MGAL_10B073729, 40S ribosomal protein S3, Mytilus galloprovincialis

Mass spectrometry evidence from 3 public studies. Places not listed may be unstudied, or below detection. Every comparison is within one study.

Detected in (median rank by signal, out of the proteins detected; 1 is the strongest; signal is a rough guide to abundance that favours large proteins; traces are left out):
oocytes; rank 69 of 2700 (1 study)
gill; rank 120 of 3600 (1 study)
hemocytes; rank 84 of 1100 (1 study)